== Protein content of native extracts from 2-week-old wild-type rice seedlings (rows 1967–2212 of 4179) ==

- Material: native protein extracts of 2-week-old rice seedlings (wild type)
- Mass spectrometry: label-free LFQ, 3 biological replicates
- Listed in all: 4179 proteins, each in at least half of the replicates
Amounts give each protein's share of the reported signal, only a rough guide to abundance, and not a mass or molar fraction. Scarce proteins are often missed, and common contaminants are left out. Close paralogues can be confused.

gene,name,abundance (ppm),found in
Os03g0666200,Os03g0666200 protein,35,3/3
Os21D7,21D7,35,3/3
ndhM,"NAD(P)H-quinone oxidoreductase subunit M, chloroplastic",35,3/3
Os12g0102500,"Leucine-rich repeat family protein, putative, expressed",35,3/3
LOC_Os12g37710,Os12g0564400 protein,35,3/3
Os03g0383800,Os03g0383800 protein,35,3/3
CEST,"Protein CHLOROPLAST ENHANCING STRESS TOLERANCE, chloroplastic",34,3/3
OJ1081D05.4,Transmembrane 9 superfamily member,34,3/3
Os06g0653800,Os06g0653800 protein,34,3/3
Os05g0132100,Os05g0132100 protein,34,3/3
HXK6,Hexokinase-6,34,3/3
Os09g0557800,Transmembrane 9 superfamily member,34,3/3
Os02g0654100,Os02g0654100 protein,34,3/3
CPK13,Calcium-dependent protein kinase 13,34,3/3
Os03g0333300,"Eukaryotic translation initiation factor 2 beta subunit, putative, expressed",34,3/3
Os04g0467700,Os04g0467700 protein,34,3/3
Os02g0687900,Os02g0687900 protein,34,3/3
Os06g0634300,Os06g0634300 protein,34,3/3
B1108H10.11-1,Os01g0516600 protein,34,3/3
LOC_Os03g31170,"Inosine-uridine preferring nucleoside hydrolase family protein, expressed",34,3/3
LOC_Os03g32630,"ABC transporter family protein, expressed",34,3/3
BSL2,Serine/threonine-protein phosphatase BSL2 homolog,34,3/3
OSJNBa0032G11.22,Os03g0845000 protein,34,3/3
Os01g0950866,Os01g0950866 protein,33,3/3
Os02g0308800,Os02g0308800 protein,33,3/3
MST3,Sugar transport protein MST3,33,3/3
Os03g0784700,"Ferredoxin--NADP reductase, root isozyme, chloroplastic",33,3/3
UGD4,UDP-glucose 6-dehydrogenase 4,33,3/3
Os04g0661900,Os04g0661900 protein,33,2/3
Os05g0592500,Os05g0592500 protein,33,3/3
Os09g0441400,Os09g0441400 protein,33,3/3
Os09g0454600,Os09g0454600 protein,33,3/3
Os10g0339600,"Large secreted protein, putative, expressed",33,3/3
Os01g0748900,Os01g0748900 protein,33,3/3
P0697C12.21-1,Os01g0565600 protein,33,3/3
Os02g0202500,Os02g0202500 protein,33,3/3
Os02g0177800,Os02g0177800 protein,33,3/3
PHYB,Phytochrome B,33,3/3
Os06g0265000,Asparagine synthetase [glutamine-hydrolyzing] 2,33,3/3
Os07g0532800,Os07g0532800 protein,32,3/3
Os08g0532900,Coated vesicle membrane protein-like,32,3/3
Os04g0497400,"6,7-dimethyl-8-ribityllumazine synthase",32,3/3
P0410E01.39-1,Os01g0614700 protein,32,3/3
Os10g0321700,Os10g0321700 protein,32,3/3
SLY1,SEC1 family transport protein SLY1,32,3/3
BGLU13,Beta-glucosidase 13,32,3/3
Os03g0112400,Os03g0112400 protein,32,3/3
Os01g0256900,Probable U6 snRNA-associated Sm-like protein LSm4,32,3/3
Os02g0564400,Os02g0564400 protein,32,3/3
Os01g0179300,Os01g0179300 protein,32,3/3
Os08g0243900,Os08g0243900 protein,32,3/3
Os03g0118600,"Dihydrodipicolinate reductase, C-terminus family protein, expressed",32,3/3
Os03g0783700,"Adapter-related protein complex 1 sigma 1B subunit, putative, expressed",32,3/3
Os04g0530700,OSJNBa0074L08.23 protein,32,3/3
Os01g0102700,Os01g0102700 protein,32,3/3
Os02g0582900,Os02g0582900 protein,32,2/3
Os08g0550500,Os08g0550500 protein,32,3/3
Os01g0128400,Os01g0128400 protein,32,3/3
Os02g0308400,Os02g0308400 protein,32,3/3
TOC75,"Protein TOC75, chloroplastic",32,3/3
P0684C02.6-2,Os01g0793500 protein,32,3/3
GLN,GS1-like protein,32,3/3
P0479H10.4-1,Os06g0232000 protein,32,3/3
SPS1,Probable sucrose-phosphate synthase 1,32,3/3
Os07g0570500,Os07g0570500 protein,32,3/3
Os01g0235400,Os01g0235400 protein,32,3/3
Os01g0714900,Os01g0714900 protein,32,3/3
Os06g0116600,Os06g0116600 protein,32,3/3
SPL,Sphingosine-1-phosphate lyase,31,3/3
Os05g0112800,Os05g0112800 protein,31,3/3
Os06g0214900,Os06g0214900 protein,31,3/3
Os10g0508400,Methionine aminopeptidase 1,31,3/3
Os05g0486100,Os05g0486100 protein,31,3/3
Os02g0608400,Os02g0608400 protein,31,3/3
Os10g0579300,"NADH:ubiquinone oxidoreductase 17.2 kD subunit family protein, expressed",31,3/3
Os02g0177900,Os02g0177900 protein,31,3/3
Os02g0230100,Os02g0230100 protein,31,3/3
GATA,"Glutamyl-tRNA(Gln) amidotransferase subunit A, chloroplastic/mitochondrial",31,3/3
OST1B,Dolichyl-diphosphooligosaccharide--protein glycosyltransferase subunit 1B,31,3/3
Os09g0509000,Os09g0509000 protein,31,3/3
Os05g0490700,Os05g0490700 protein,31,3/3
Os02g0564000,Os02g0564000 protein,31,3/3
GLB,Nitrogen regulatory protein P-II homolog,31,3/3
Os02g0608600,Os02g0608600 protein,31,3/3
ARG1,"Arginase 1, mitochondrial",31,3/3
P0552F09.130-1,Os07g0618500 protein,31,3/3
HXK5,Hexokinase-5,31,3/3
Os10g0528100,"Glutathione S-transferase GSTU6, putative, expressed",31,3/3
Os12g0165900,Os12g0165900 protein,31,3/3
Os01g0104100,Os01g0104100 protein,31,3/3
MTK2,Methylthioribose kinase 2,31,3/3
Os02g0815200,Os02g0815200 protein,31,3/3
Os03g0774300,"HAD superfamily hydrolase, 5-Nucleotidase containing protein, expressed",31,3/3
ISU1,Iron-sulfur cluster assembly protein 1,30,3/3
CDT4,Protein CADMIUM TOLERANCE 4,30,3/3
Os01g0223200,Os01g0223200 protein,30,3/3
Os10g0333700,Os10g0333700 protein,30,3/3
Os12g0174700,Os12g0174700 protein,30,3/3
Os02g0141300,GHMP kinase-like protein,30,3/3
UXS-5,Os05g0363200 protein,30,3/3
Os12g0277400,"Armadillo/beta-catenin repeat family protein, putative, expressed",30,3/3
Os10g0525400,"Glutathione S-transferase, N-terminal domain containing protein, expressed",30,3/3
Os02g0149800,Probable protein phosphatase 2C 10,30,3/3
Os02g0601100,Os02g0601100 protein,30,3/3
Os05g0313500,Os05g0313500 protein,30,3/3
Os01g0250900,"5-nucleotidase, cytosolic II-like",30,3/3
Os01g0839700,Os01g0839700 protein,30,3/3
Os06g0112200,Methylthioadenosine/S-adenosyl homocysteine nucleosidase,30,3/3
Os01g0685800,ATP synthase subunit beta,30,3/3
Os05g0402900,Os05g0402900 protein,30,3/3
Os09g0401200,TPR repeat-containing thioredoxin TDX,30,3/3
Os02g0302200,Os02g0302200 protein,30,3/3
Os05g0103600,Os05g0103600 protein,30,3/3
Os08g0110500,Os08g0110500 protein,30,3/3
Os07g0548900,Os07g0548900 protein,30,3/3
Os05g0190500,Os05g0190500 protein,30,3/3
Os01g0106300,Os01g0106300 protein,30,3/3
Os10g0518200,Os10g0518200 protein,30,3/3
TUBB2,Tubulin beta-2 chain,30,3/3
Os03g0767500,"Thioredoxin-like protein HCF164, chloroplastic",30,3/3
Os01g0141100,Os01g0141100 protein,30,3/3
rps11,Small ribosomal subunit protein uS11c,30,3/3
Os02g0127000,Os02g0127000 protein,29,3/3
petB,Cytochrome b6,29,3/3
PDS,"15-cis-phytoene desaturase, chloroplastic/chromoplastic",29,3/3
HGO,"Homogentisate 1,2-dioxygenase",29,3/3
Os12g0145700,"Pyruvate kinase 2, cytosolic",29,3/3
OSJNBb0016H12.28,Os03g0737900 protein,29,3/3
Os03g0827700,"DEAD-box ATP-dependent RNA helicase 3, chloroplastic",29,3/3
PP2A4,Serine/threonine-protein phosphatase PP2A-4 catalytic subunit,29,3/3
LOC_Os12g07220,Expressed protein,29,3/3
Os09g0415800,ATP-dependent 6-phosphofructokinase,29,3/3
Os08g0524000,Os08g0524000 protein,29,3/3
Os01g0822900,Non-specific lipid-transfer protein,29,3/3
P0401G10.21-1,Os01g0959900 protein,29,3/3
LOC_Os03g16960,"33 kDa secretory protein, putative, expressed",29,3/3
Os02g0150300,Os02g0150300 protein,29,3/3
OSJNBb0029I19.9,Os03g0638800 protein,29,3/3
Os09g0531100,Os09g0531100 protein,29,3/3
Os01g0763600,Os01g0763600 protein,29,3/3
CPR1,NADPH--cytochrome P450 reductase 1,29,3/3
LOC_Os03g09210,"GRIM-19 protein, expressed",29,3/3
Os06g0223800,Os06g0223800 protein,29,3/3
Os04g0594400,OSJNBa0009P12.34 protein,29,3/3
Os03g0836200,Os03g0836200 protein,29,3/3
Os05g0593200,Os05g0593200 protein,29,3/3
Os03g0693400,Expressed protein,29,3/3
Os02g0712000,Os02g0712000 protein,29,3/3
Os01g0700000,Os01g0700000 protein,29,3/3
Os12g0538900,Os12g0538900 protein,29,3/3
Os09g0556200,Os09g0556200 protein,28,3/3
OJ1513_F02.133,Os07g0114300 protein,28,3/3
Os03g0240500,Translocase of chloroplast,28,3/3
U2AF65B,Splicing factor U2af large subunit B,28,3/3
Os01g0276700,Pyruvate kinase,28,3/3
Os07g0438500,Os07g0438500 protein,28,3/3
Os05g0389500,Os05g0389500 protein,28,3/3
B1088C09.41-1,Os01g0830100 protein,28,3/3
OSJNBa0032G11.6,Os03g0843400 protein,28,3/3
Os04g0476100,Amine oxidase,28,3/3
Os09g0544900,Os09g0544900 protein,28,3/3
Os02g0623500,Lysine--tRNA ligase,28,3/3
Os06g0254700,Os06g0254700 protein,28,3/3
PRMT1,Protein arginine N-methyltransferase 1,28,3/3
P0434B04.35-1,Os01g0150000 protein,28,3/3
ACS6,1-aminocyclopropane-1-carboxylate synthase 6,28,3/3
Os01g0885000,Os01g0885000 protein,28,3/3
LOC_Os03g57140,Expressed protein,28,3/3
B1153E06.20-1,3-hydroxyisobutyrate dehydrogenase,28,3/3
Os07g0196200,Os07g0196200 protein,28,3/3
Os03g0825400,Os03g0825400 protein,28,3/3
Os02g0787800,Diacylglycerol kinase,28,3/3
CRSH2,"GTP diphosphokinase CRSH2, chloroplastic",28,3/3
PYRB,"Aspartate carbamoyltransferase, chloroplastic",28,3/3
Os07g0160400,Os07g0160400 protein,28,3/3
Os06g0221200,Annexin,28,3/3
Os09g0538800,Os09g0538800 protein,28,3/3
Os08g0522400,Os08g0522400 protein,28,3/3
UAH,Ureidoglycolate hydrolase,28,3/3
Os02g0586500,Os02g0586500 protein,28,3/3
Os07g0181000,Pyruvate kinase,28,3/3
CHLD,"Magnesium-chelatase subunit ChlD, chloroplastic",28,3/3
P0460E08.25,Os01g0761000 protein,28,3/3
Os04g0513000,Os04g0513000 protein,28,3/3
Os09g0375000,Os09g0375000 protein,28,3/3
Cht5,Chitinase 5,28,3/3
Os10g0529400,"Glutathione S-transferase GSTU6, putative, expressed",27,3/3
Os09g0541700,Os09g0541700 protein,27,3/3
Os06g0711900,Os06g0711900 protein,27,3/3
GLO3,Glycolate oxidase 3,27,3/3
Os10g0559700,Os10g0559700 protein,27,3/3
psbF,Cytochrome b559 subunit beta,27,3/3
Os12g0530100,Peroxidase,27,3/3
Os01g0703600,Os01g0703600 protein,27,3/3
PIMT1,L-isoaspartate methyltransferase,27,3/3
Os01g0321300,Os01g0321300 protein,27,3/3
WDL1,GDSL esterase/lipase WDL1,27,3/3
Os03g0854400,Os03g0854400 protein,27,3/3
Os05g0186300,Malic enzyme,27,3/3
Os05g0399200,"putative endo-1,31,4-beta-D-glucanase",27,3/3
Os05g0529200,Os05g0529200 protein,27,3/3
Os01g0795000,Os01g0795000 protein,27,3/3
Os10g0511600,Os10g0511600 protein,27,3/3
Os01g0772800,Os01g0772800 protein,27,2/3
Os04g0266900,OSJNBa0072D08.7 protein,27,3/3
Os01g0962600,Os01g0962600 protein,27,3/3
Os05g0104200,Os05g0104200 protein,27,3/3
4CLL4,4-coumarate--CoA ligase-like 4,27,3/3
Os06g0360300,Os06g0360300 protein,27,3/3
Cht8,Chitinase 8,27,3/3
CYP74A1,"Allene oxide synthase 1, chloroplastic",27,3/3
Os01g0742300,Os01g0742300 protein,27,3/3
Os04g0398500,"Cytochrome b-c1 complex subunit Rieske, mitochondrial",27,3/3
LOC_Os03g57420,"ML domain protein, putative, expressed",27,3/3
Os05g0566900,Os05g0566900 protein,27,3/3
COX5C,Cytochrome c oxidase subunit 5C,27,3/3
Os08g0176800,Os08g0176800 protein,26,3/3
Os02g0612800,BRI1-KD interacting protein 135,26,3/3
Os01g0614500,Heterogeneous nuclear ribonucleoprotein A2/B1-like,26,3/3
P0473H04.3-1,Os06g0664200 protein,26,3/3
Os04g0630800,Os04g0630800 protein,26,3/3
AT15,Acyl transferase 15,26,3/3
Os01g0158200,Carboxypeptidase,26,3/3
OSJNBa0058E19.13,Dehydration stress-induced protein,26,3/3
Os06g0175500,Os06g0175500 protein,26,3/3
Os11g0704600,"Glucan endo-1,3-beta-glucosidase (Ec 3.2.1.39) ((1-3)-beta-glucan endohydrolase) ((1-3)-beta-glucanase) (Beta-1,3-endoglucanase)",26,3/3
P0039H02.138-1,Os07g0166800 protein,26,3/3
Os03g0839100,Os03g0839100 protein,26,3/3
PDX12,Probable pyridoxal 5'-phosphate synthase subunit PDX1.2,26,3/3
P0490F09.29-1,Os06g0610800 protein,26,3/3
Os03g0305000,Os03g0305000 protein,26,3/3
Os04g0448600,Gamma-glutamylcyclotransferase,26,3/3
Os02g0732500,Os02g0732500 protein,26,3/3
Os11g0708500,Os11g0708500 protein,26,3/3
Os06g0300700,Os06g0300700 protein,26,3/3
Os02g0686600,Os02g0686600 protein,26,3/3
Os05g0182100,Os05g0182100 protein,26,3/3
P0565A07.136,Os07g0239400 protein,26,3/3
Os08g0425800,Os08g0425800 protein,26,3/3
Os07g0163500,Os07g0163500 protein,26,3/3
Os02g0538000,Os02g0538000 protein,26,3/3
APX5,"Probable L-ascorbate peroxidase 5, chloroplastic",26,3/3
P0003E08.12-1,Os01g0664500 protein,26,3/3
BGLU34,Beta-glucosidase 34,26,3/3
Os10g0552900,"Enoyl-CoA hydratase, putative, expressed",26,3/3
Os10g0503800,Os10g0503800 protein,26,3/3